Bridge-like lipid transfer protein family member 2 (KIAA0100) in Gallus gallus

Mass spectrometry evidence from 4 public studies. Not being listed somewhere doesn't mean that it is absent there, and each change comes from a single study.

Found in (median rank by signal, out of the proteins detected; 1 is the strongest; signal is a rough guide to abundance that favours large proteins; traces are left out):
- DT40 cells — no. 1100 of 6100 (1 study)
- brain — no. 1700 of 6300 (1 study)
- bursa of Fabricius (Gallus gallus with Reticuloendotheliosis virus) — no. 3500 of 5600 (1 study)

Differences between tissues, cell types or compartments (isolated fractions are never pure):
- migrasomes (collagen) vs cell body, in Gallus gallus embryo cells: 2.7× higher (n=3)